Title: Saccharomyces cerevisiae Uncharacterized protein YGR111W (YGR111W)

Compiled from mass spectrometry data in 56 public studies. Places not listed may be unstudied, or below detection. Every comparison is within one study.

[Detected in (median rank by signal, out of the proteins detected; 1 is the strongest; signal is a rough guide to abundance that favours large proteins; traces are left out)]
• cultured cells: rank 1500 of 3500 (53 studies, middle half 1300 to 1900)

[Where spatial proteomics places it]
• cytosol: yeast cells

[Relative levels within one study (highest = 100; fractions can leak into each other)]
• fractions of cultured cells: whole 100, carbonate-washed membranes 65, ER membranes, Rtn1 immunoisolation 48, crude membranes 39
• fractions of cultured cells: cytosol 100, 3,000 g pellet 11, 12,000 g pellet 10, 1,000 g pellet 8, down to 24,000 g pellet 5

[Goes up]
• Saccharomyces cerevisiae cells; 42 °C for 60 min vs 25 °C, wild type: 4.7x (n=3)
• Saccharomyces cerevisiae cells; 42 °C for 60 min vs 25 °C, Hsf1-depleted Msn2/4-deleted cells: quantified only in Mutant pellet 42C (n=3)
• Saccharomyces cerevisiae cells; 37 °C for 60 min vs 25 °C, Hsf1-depleted Msn2/4-deleted cells: quantified only in Mutant pellet 37C (n=3)
• Saccharomyces cerevisiae cells; Hsf1 depletion with Msn2/Msn4 deletion vs wild type, at 37 °C for 60 min: 2.8x (n=3)
• clarified lysate of Saccharomyces cerevisiae BY4742 cells from log-phase culture; desiccated and rehydrated soluble fraction vs total lysate: 1.5x (n=3)

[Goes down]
• Saccharomyces cerevisiae cells; Hsf1 depletion with Msn2/Msn4 deletion vs wild type, at 42 °C for 60 min: 1.7x (n=3)

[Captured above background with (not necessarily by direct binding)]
• anti-HA pull-downs from Saccharomyces cerevisiae cell lysates; HA-PUB1 WT pull-down vs background control pull-down: 3.8x (n=5)
• anti-HA pull-downs from Saccharomyces cerevisiae cell lysates; HA-PUB1 mutant N pull-down vs background control pull-down: 3.5x (n=5)
• FTP affinity purifications from Saccharomyces cerevisiae cells; wild-type uS5-FTP pull-down vs FTP alone: quantified only in uS5 wild type (n=4)

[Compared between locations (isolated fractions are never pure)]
• Saccharomyces cerevisiae cells expressing Rtn1 bait grown in SCD complete medium; Rtn1-isolated ER membranes vs whole cell lysate: 1.5x lower (n=3)